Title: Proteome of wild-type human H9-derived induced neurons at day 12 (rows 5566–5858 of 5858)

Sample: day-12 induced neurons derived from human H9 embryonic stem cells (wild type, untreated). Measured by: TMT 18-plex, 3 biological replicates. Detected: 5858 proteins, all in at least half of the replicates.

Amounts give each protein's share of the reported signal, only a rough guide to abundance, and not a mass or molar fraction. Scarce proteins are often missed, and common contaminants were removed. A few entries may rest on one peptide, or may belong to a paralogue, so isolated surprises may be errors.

gene,protein_id,name,abundance (ppm)
SFMBT1,Q9UHJ3,Scm-like with four MBT domains protein 1,7.8
PLEKHO1,Q53GL0,Pleckstrin homology domain-containing family O member 1,7.8
ARSD,P51689,Arylsulfatase D,7.8
PLCL2,Q9UPR0,Inactive phospholipase C-like protein 2,7.8
NAA30,Q147X3,N-alpha-acetyltransferase 30,7.7
PAX5,Q02548,Paired box protein Pax-5,7.7
HIRIP3,Q9BW71,HIRA-interacting protein 3,7.7
TM7SF2,O76062,Delta(14)-sterol reductase TM7SF2,7.7
TBC1D25,Q3MII6,TBC1 domain family member 25,7.7
ASH1L,Q9NR48,Histone-lysine N-methyltransferase ASH1L,7.6
SPCS1,Q9Y6A9,Signal peptidase complex subunit 1,7.6
LRRC8D,Q7L1W4,Volume-regulated anion channel subunit LRRC8D,7.6
MYZAP,P0CAP1,Myocardial zonula adherens protein,7.6
KHNYN,O15037,Protein KHNYN,7.6
PJA2,O43164,E3 ubiquitin-protein ligase Praja-2,7.5
TMEM222,Q9H0R3,Transmembrane protein 222,7.5
TANC1,Q9C0D5,Protein TANC1,7.5
SAP30,O75446,Histone deacetylase complex subunit SAP30,7.5
UBE2J1,Q9Y385,Ubiquitin-conjugating enzyme E2 J1,7.5
NOB1,Q9ULX3,RNA-binding protein NOB1,7.5
SGSH,P51688,N-sulphoglucosamine sulphohydrolase,7.5
KIF4B,Q2VIQ3,Chromosome-associated kinesin KIF4B,7.5
MAPK14,Q16539,Mitogen-activated protein kinase 14,7.5
WNK3,Q9BYP7,Serine/threonine-protein kinase WNK3,7.5
DERL2,Q9GZP9,Derlin-2,7.5
PLD2,O14939,Phospholipase D2,7.4
CDC45,O75419,Cell division control protein 45 homolog,7.4
SNX7,Q9UNH6,Sorting nexin-7,7.4
MAP3K2,Q9Y2U5,Mitogen-activated protein kinase kinase kinase 2,7.4
SLC5A6,Q9Y289,Sodium-dependent multivitamin transporter,7.4
TRNAU1AP,Q9NX07,tRNA selenocysteine 1-associated protein 1,7.3
GABBR2,O75899,Gamma-aminobutyric acid type B receptor subunit 2,7.3
PROS1,P07225,Vitamin K-dependent protein S,7.3
GALK2,Q01415,N-acetylgalactosamine kinase,7.3
DOCK9,Q9BZ29,Dedicator of cytokinesis protein 9,7.2
CLSTN1,O94985,Calsyntenin-1,7.2
CPPED1,Q9BRF8,Serine/threonine-protein phosphatase CPPED1,7.1
PHAF1,Q9BSU1,Phagosome assembly factor 1,7.1
WRAP53,Q9BUR4,Telomerase Cajal body protein 1,7.1
SLC25A46,Q96AG3,Mitochondrial outer membrane protein SLC25A46,7.1
GALNT17,Q6IS24,Polypeptide N-acetylgalactosaminyltransferase 17,7
TTC14,Q96N46,Tetratricopeptide repeat protein 14,7
STAT2,P52630,Signal transducer and activator of transcription 2,7
AGTRAP,Q6RW13,Type-1 angiotensin II receptor-associated protein,7
PHF21B,Q96EK2,PHD finger protein 21B,7
RHBDL3,P58872,Rhomboid-related protein 3,7
CHKA,P35790,Choline kinase alpha,7
BID,P55957,BH3-interacting domain death agonist,6.9
DPYD,Q12882,Dihydropyrimidine dehydrogenase [NADP(+)],6.9
HABP4,Q5JVS0,Intracellular hyaluronan-binding protein 4,6.9
PDCD2L,Q9BRP1,Programmed cell death protein 2-like,6.9
PPM1D,O15297,Protein phosphatase 1D,6.9
PROSER1,Q86XN7,Proline and serine-rich protein 1,6.9
DYSF,O75923,Dysferlin,6.9
TMX4,Q9H1E5,Thioredoxin-related transmembrane protein 4,6.9
TAB2,Q9NYJ8,TGF-beta-activated kinase 1 and MAP3K7-binding protein 2,6.8
EPM2A,O95278,Laforin,6.8
ENTPD6,O75354,Ectonucleoside triphosphate diphosphohydrolase 6,6.7
PNMA2,Q9UL42,Paraneoplastic antigen Ma2,6.7
SEPTIN5,Q99719,Septin-5,6.7
AK6,Q9Y3D8,Adenylate kinase isoenzyme 6,6.7
ARHGEF6,Q15052,Rho guanine nucleotide exchange factor 6,6.7
STARD9,Q9P2P6,StAR-related lipid transfer protein 9,6.7
MALSU1,Q96EH3,Mitochondrial assembly of ribosomal large subunit protein 1,6.6
CEP170P1,Q96L14,Cep170-like protein,6.6
KCNH7,Q9NS40,Voltage-gated inwardly rectifying potassium channel KCNH7,6.5
NRF1,Q16656,Nuclear respiratory factor 1,6.5
TMUB1,Q9BVT8,Transmembrane and ubiquitin-like domain-containing protein 1,6.5
ADNP2,Q6IQ32,Activity-dependent neuroprotector homeobox protein 2,6.5
TRMT11,Q7Z4G4,tRNA (guanine(10)-N(2))-methyltransferase TRMT11,6.4
SGPP1,Q9BX95,Sphingosine-1-phosphate phosphatase 1,6.4
COQ8B,Q96D53,"Atypical kinase COQ8B, mitochondrial",6.4
RDH13,Q8NBN7,Retinol dehydrogenase 13,6.4
RERE,Q9P2R6,Arginine-glutamic acid dipeptide repeats protein,6.4
PRTFDC1,Q9NRG1,Phosphoribosyltransferase domain-containing protein 1,6.3
KIF23,Q02241,Kinesin-like protein KIF23,6.3
BNIP2,Q12982,BCL2/adenovirus E1B 19 kDa protein-interacting protein 2,6.3
NDUFS4,O43181,"NADH dehydrogenase [ubiquinone] iron-sulfur protein 4, mitochondrial",6.3
CIC,I3L2J0,I3L2J0_HUMAN Protein capicua homolog,6.3
COL1A1,P02452,Collagen alpha-1(I) chain,6.3
UBL3,O95164,Ubiquitin-like protein 3,6.3
MTFMT,Q96DP5,"Methionyl-tRNA formyltransferase, mitochondrial",6.2
MSRB2,Q9Y3D2,"Methionine-R-sulfoxide reductase B2, mitochondrial",6.2
ONECUT2,O95948,One cut domain family member 2,6.2
ZDHHC18,Q9NUE0,Palmitoyltransferase ZDHHC18,6.2
PPP1R14B,Q96C90,Protein phosphatase 1 regulatory subunit 14B,6.2
BCOR,Q6W2J9,BCL-6 corepressor,6.2
RUNX1T1,Q06455,Protein CBFA2T1,6.2
NUP37,Q8NFH4,Nucleoporin Nup37,6.2
RASSF2,P50749,Ras association domain-containing protein 2,6.2
MRPS34,P82930,Small ribosomal subunit protein mS34,6.2
ACSF3,Q4G176,"Malonate--CoA ligase ACSF3, mitochondrial",6.1
PTPDC1,A2A3K4,Protein tyrosine phosphatase domain-containing protein 1,6.1
FAM234A,Q9H0X4,Protein FAM234A,6.1
STOM,P27105,Stomatin,6.1
FCHSD2,O94868,F-BAR and double SH3 domains protein 2,6.1
PRRT1,Q99946,Proline-rich transmembrane protein 1,6
TIMM21,Q9BVV7,Mitochondrial import inner membrane translocase subunit Tim21,6
EPHX2,P34913,Bifunctional epoxide hydrolase 2,6
ADAM17,P78536,Disintegrin and metalloproteinase domain-containing protein 17,6
NOP10,Q9NPE3,H/ACA ribonucleoprotein complex subunit 3,6
RESF1,Q9HCM1,Retroelement silencing factor 1,6
MTFP1,Q9UDX5,Mitochondrial fission process protein 1,6
TMEM177,Q53S58,Transmembrane protein 177,6
EXOSC5,Q9NQT4,Exosome complex component RRP46,5.9
GRAMD1A,Q96CP6,Protein Aster-A,5.9
BLOC1S4,Q9NUP1,Biogenesis of lysosome-related organelles complex 1 subunit 4,5.9
UBE2T,Q9NPD8,Ubiquitin-conjugating enzyme E2 T,5.9
PABIR2,Q7Z309,PABIR family member 2,5.9
SEPHS2,Q99611,"Selenide, water dikinase 2",5.9
MBIP,Q9NS73,MAP3K12-binding inhibitory protein 1,5.9
PRPF38A,Q8NAV1,Pre-mRNA-splicing factor 38A,5.9
ANTXR1,Q9H6X2,Anthrax toxin receptor 1,5.9
MPG,P29372,DNA-3-methyladenine glycosylase,5.8
CHSY1,Q86X52,Chondroitin sulfate synthase 1,5.8
FBXO11,Q86XK2,F-box only protein 11,5.8
CRIP2,P52943,Cysteine-rich protein 2,5.8
PCDHGB7,Q9Y5F8,Protocadherin gamma-B7,5.7
ATP5MC2,Q06055,"ATP synthase F(0) complex subunit C2, mitochondrial",5.7
RAP2A,P10114,Ras-related protein Rap-2a,5.7
NFXL1,Q6ZNB6,NF-X1-type zinc finger protein NFXL1,5.7
FANCD2,Q9BXW9,Fanconi anemia group D2 protein,5.7
AKT1S1,Q96B36,Proline-rich AKT1 substrate 1,5.6
CADM4,Q8NFZ8,Cell adhesion molecule 4,5.6
ARMCX5,Q6P1M9,Armadillo repeat-containing X-linked protein 5,5.6
KIRREL3,Q8IZU9,Kin of IRRE-like protein 3,5.6
INTS12,Q96CB8,Integrator complex subunit 12,5.6
CLVS1,Q8IUQ0,Clavesin-1,5.6
ABCB4,P21439,Phosphatidylcholine translocator ABCB4,5.6
MBOAT7,Q96N66,Membrane-bound acylglycerophosphatidylinositol O-acyltransferase MBOAT7,5.6
UTP25,Q68CQ4,U3 small nucleolar RNA-associated protein 25 homolog,5.5
DNAJC30,Q96LL9,"DnaJ homolog subfamily C member 30, mitochondrial",5.5
RXRB,P28702,Retinoic acid receptor RXR-beta,5.5
OSTF1,Q92882,Osteoclast-stimulating factor 1,5.5
SPATA33,Q96N06,Spermatogenesis-associated protein 33,5.4
SAMD1,Q6SPF0,Sterile alpha motif domain-containing protein 1,5.4
ZBTB17,Q13105,Zinc finger and BTB domain-containing protein 17,5.4
SENP5,Q96HI0,Sentrin-specific protease 5,5.4
NUBP2,Q9Y5Y2,Cytosolic Fe-S cluster assembly factor NUBP2,5.4
TBC1D16,Q8TBP0,TBC1 domain family member 16,5.4
MRPL34,Q9BQ48,Large ribosomal subunit protein bL34m,5.4
SEMA3C,Q99985,Semaphorin-3C,5.3
SPG11,Q96JI7,Spatacsin,5.3
FOXP4,Q8IVH2,Forkhead box protein P4,5.3
AAGAB,Q6PD74,Alpha- and gamma-adaptin-binding protein p34,5.3
AURKB,Q96GD4,Aurora kinase B,5.3
TK2,O00142,"Thymidine kinase 2, mitochondrial",5.3
TM9SF1,E9PSI1,E9PSI1_HUMAN Transmembrane 9 superfamily member 1,5.3
ATF7,P17544,Cyclic AMP-dependent transcription factor ATF-7,5.2
MTMR14,Q8NCE2,"Phosphatidylinositol-3,5-bisphosphate 3-phosphatase MTMR14",5.2
HAUS4,Q9H6D7,HAUS augmin-like complex subunit 4,5.2
MRPL10,Q7Z7H8,Large ribosomal subunit protein uL10m,5.2
ERI1,Q8IV48,3'-5' exoribonuclease 1,5.1
METAP1D,Q6UB28,"Methionine aminopeptidase 1D, mitochondrial",5.1
COL4A2,P08572,Collagen alpha-2(IV) chain,5.1
RBPMS,Q93062,RNA-binding protein with multiple splicing,5.1
RNF114,Q9Y508,E3 ubiquitin-protein ligase RNF114,5.1
GLRX2,Q9NS18,"Glutaredoxin-2, mitochondrial",5.1
PPP1R13B,Q96KQ4,Apoptosis-stimulating of p53 protein 1,5.1
ZFHX3,Q15911,Zinc finger homeobox protein 3,5
ZNF324,O75467,Zinc finger protein 324A,5
EBAG9,O00559,Receptor-binding cancer antigen expressed on SiSo cells,5
STON2,Q8WXE9,Stonin-2,5
INCENP,Q9NQS7,Inner centromere protein,5
MARF1,Q9Y4F3,Meiosis regulator and mRNA stability factor 1,5
TBC1D10A,Q9BXI6,TBC1 domain family member 10A,5
TMEM106C,Q9BVX2,Transmembrane protein 106C,4.9
PIP5K1A,Q99755,Phosphatidylinositol 4-phosphate 5-kinase type-1 alpha,4.9
THADA,Q6YHU6,tRNA (32-2'-O)-methyltransferase regulator THADA,4.9
SLC39A11,Q8N1S5,Zinc transporter ZIP11,4.9
CA2,P00918,Carbonic anhydrase 2,4.9
HOMEZ,Q8IX15,Homeobox and leucine zipper protein Homez,4.8
ULK1,O75385,Serine/threonine-protein kinase ULK1,4.8
UBL5,Q9BZL1,Ubiquitin-like protein 5,4.7
PRKCB,P05771,Protein kinase C beta type,4.7
DES,P17661,Desmin,4.7
FAR1,Q8WVX9,Fatty acyl-CoA reductase 1,4.7
TBC1D17,Q9HA65,TBC1 domain family member 17,4.7
GORAB,Q5T7V8,RAB6-interacting golgin,4.7
SMPDL3A,Q92484,Cyclic GMP-AMP phosphodiesterase SMPDL3A,4.7
NCAPH2,Q6IBW4,Condensin-2 complex subunit H2,4.6
POMGNT2,Q8NAT1,"Protein O-linked-mannose beta-1,4-N-acetylglucosaminyltransferase 2",4.6
FAM234B,A2RU67,Protein FAM234B,4.6
GPN3,Q9UHW5,GPN-loop GTPase 3,4.6
TMEM169,Q96HH4,Transmembrane protein 169,4.6
SLC35C1,Q96A29,GDP-fucose transporter 1,4.6
IFT57,Q9NWB7,Intraflagellar transport protein 57 homolog,4.6
ZNF148,Q9UQR1,Zinc finger protein 148,4.6
GPR107,Q5VW38,Protein GPR107,4.6
SUPT20H,Q8NEM7,Transcription factor SPT20 homolog,4.5
KCTD15,Q96SI1,BTB/POZ domain-containing protein KCTD15,4.5
UBAC1,Q9BSL1,Ubiquitin-associated domain-containing protein 1,4.5
CDR2,Q01850,Cerebellar degeneration-related protein 2,4.5
AP4E1,Q9UPM8,AP-4 complex subunit epsilon-1,4.5
CEP350,Q5VT06,Centrosome-associated protein 350,4.4
MAPK11,Q15759,Mitogen-activated protein kinase 11,4.4
ABHD17B,Q5VST6,Alpha/beta hydrolase domain-containing protein 17B,4.4
ZFX,P17010,Zinc finger X-chromosomal protein,4.4
NR2C2AP,Q86WQ0,Nuclear receptor 2C2-associated protein,4.4
SPOCK2,Q92563,Testican-2,4.4
CDCA2,Q69YH5,Cell division cycle-associated protein 2,4.4
MYO10,Q9HD67,Unconventional myosin-X,4.4
KCTD3,Q9Y597,BTB/POZ domain-containing protein KCTD3,4.4
NFRKB,Q6P4R8,Nuclear factor related to kappa-B-binding protein,4.3
DLGAP5,Q15398,Disks large-associated protein 5,4.3
BAG2,O95816,BAG family molecular chaperone regulator 2,4.3
MAPKAP1,Q9BPZ7,Target of rapamycin complex 2 subunit MAPKAP1,4.3
CSNK1D,P48730,Casein kinase I isoform delta,4.3
P3H3,Q8IVL6,Prolyl 3-hydroxylase 3,4.3
MLF2,Q15773,Myeloid leukemia factor 2,4.2
WDR24,Q96S15,GATOR2 complex protein WDR24,4.2
RNASEH2C,Q8TDP1,Ribonuclease H2 subunit C,4.2
UST,Q9Y2C2,Uronyl 2-sulfotransferase,4.2
GPR180,Q86V85,Integral membrane protein GPR180,4.2
SMPD2,O60906,Sphingomyelin phosphodiesterase 2,4.1
ATP5MK,Q96IX5,"ATP synthase F(0) complex subunit k, mitochondrial",4.1
LRRC49,Q8IUZ0,Leucine-rich repeat-containing protein 49,4.1
UIMC1,Q96RL1,BRCA1-A complex subunit RAP80,4.1
PLCH2,O75038,"1-phosphatidylinositol 4,5-bisphosphate phosphodiesterase eta-2",4.1
REM2,Q8IYK8,GTP-binding protein REM 2,4
CSPG4,Q6UVK1,Chondroitin sulfate proteoglycan 4,4
SMAD2,Q15796,Mothers against decapentaplegic homolog 2,4
TBX18,O95935,T-box transcription factor TBX18,3.9
ZBTB8OS,Q8IWT0,Protein archease,3.9
RNF113A,O15541,E3 ubiquitin-protein ligase RNF113A,3.9
CDK9,P50750,Cyclin-dependent kinase 9,3.8
MCRS1,Q96EZ8,Microspherule protein 1,3.8
PBX2,P40425,Pre-B-cell leukemia transcription factor 2,3.7
TACC3,Q9Y6A5,Transforming acidic coiled-coil-containing protein 3,3.6
GALNS,P34059,N-acetylgalactosamine-6-sulfatase,3.6
NTN1,O95631,Netrin-1,3.6
GYPC,P04921,Glycophorin-C,3.6
ASXL2,Q76L83,Putative Polycomb group protein ASXL2,3.6
DDX31,Q9H8H2,ATP-dependent DNA helicase DDX31,3.6
RPGRIP1L,Q68CZ1,Protein fantom,3.6
H2AC7,P20671,Histone H2A type 1-D,3.5
TRPV2,Q9Y5S1,Transient receptor potential cation channel subfamily V member 2,3.5
ANKRD46,Q86W74,Ankyrin repeat domain-containing protein 46,3.5
TMEM94,Q12767,Transmembrane protein 94,3.5
CD151,P48509,CD151 antigen,3.4
C2CD4C,Q8TF44,C2 calcium-dependent domain-containing protein 4C,3.4
PTPN2,P17706,Tyrosine-protein phosphatase non-receptor type 2,3.4
TRAF7,Q6Q0C0,E3 ubiquitin-protein ligase TRAF7,3.4
DNAAF9,Q5TEA3,Dynein axonemal assembly factor 9,3.3
MEX3B,Q6ZN04,RNA-binding protein MEX3B,3.2
PLEKHA3,Q9HB20,Pleckstrin homology domain-containing family A member 3,3.2
CEP85,Q6P2H3,Centrosomal protein of 85 kDa,3.2
POLA2,Q14181,DNA polymerase alpha subunit B,3.1
TGM2,P21980,Protein-glutamine gamma-glutamyltransferase 2,3.1
TMEM126A,Q9H061,Transmembrane protein 126A,3.1
CHRAC1,Q9NRG0,Chromatin accessibility complex protein 1,3.1
NGLY1,Q96IV0,Peptide-N(4)-(N-acetyl-beta-glucosaminyl)asparagine amidase,3.1
USP20,Q9Y2K6,Ubiquitin carboxyl-terminal hydrolase 20,3
RSL24D1,Q9UHA3,Probable ribosome biogenesis protein RLP24,3
THAP12,O43422,52 kDa repressor of the inhibitor of the protein kinase,3
POLE,Q07864,DNA polymerase epsilon catalytic subunit A,2.9
SLC29A1,Q99808,Equilibrative nucleoside transporter 1,2.9
PRMT7,Q9NVM4,Protein arginine N-methyltransferase 7,2.9
SEMA5B,Q9P283,Semaphorin-5B,2.8
TSTD2,Q5T7W7,Thiosulfate sulfurtransferase/rhodanese-like domain-containing protein 2,2.8
ZBED4,O75132,Zinc finger BED domain-containing protein 4,2.8
MRPL43,Q8N983,Large ribosomal subunit protein mL43,2.8
BEND3,Q5T5X7,BEN domain-containing protein 3,2.8
FHDC1,Q9C0D6,FH2 domain-containing protein 1,2.7
PFKFB2,O60825,"6-phosphofructo-2-kinase/fructose-2,6-bisphosphatase 2",2.7
PIK3R3,Q92569,Phosphatidylinositol 3-kinase regulatory subunit gamma,2.7
PEX5L,Q8IYB4,PEX5-related protein,2.6
WDR41,Q9HAD4,WD repeat-containing protein 41,2.6
DNAJC18,Q9H819,DnaJ homolog subfamily C member 18,2.6
ABCA5,Q8WWZ7,Cholesterol transporter ABCA5,2.5
UBE3C,Q15386,Ubiquitin-protein ligase E3C,2.5
FBXO21,O94952,F-box only protein 21,2.5
EMC6,Q9BV81,ER membrane protein complex subunit 6,2.5
PVR,P15151,Poliovirus receptor,2.5
PRKD2,Q9BZL6,Serine/threonine-protein kinase D2,2.5
FLRT2,O43155,Leucine-rich repeat transmembrane protein FLRT2,2.5
KAT5,Q92993,Histone acetyltransferase KAT5,2.4
BNIP3L,O60238,BCL2/adenovirus E1B 19 kDa protein-interacting protein 3-like,2.4
NPRL3,Q12980,GATOR1 complex protein NPRL3,2.4
CERCAM,Q5T4B2,Inactive glycosyltransferase 25 family member 3,2.4
MAP3K3,Q99759,Mitogen-activated protein kinase kinase kinase 3,2.3
FBXW8,Q8N3Y1,F-box/WD repeat-containing protein 8,2.3
COL1A2,P08123,Collagen alpha-2(I) chain,2.2
RGP1,Q92546,RAB6A-GEF complex partner protein 2,2.1
MFSD4B,Q5TF39,Sodium-dependent glucose transporter 1,2.1
SEC61B,P60468,Protein transport protein Sec61 subunit beta,2.1
CHPF2,Q9P2E5,Chondroitin sulfate glucuronyltransferase,2
ATP6AP1,Q15904,V-type proton ATPase subunit S1,2
MLLT10,P55197,Protein AF-10,2
ATP13A2,Q9NQ11,Polyamine-transporting ATPase 13A2,1.8
ARG2,P78540,"Arginase-2, mitochondrial",1.7
SLC38A2,Q96QD8,Sodium-coupled neutral amino acid symporter 2,1.5
RACGAP1,Q9H0H5,Rac GTPase-activating protein 1,1.5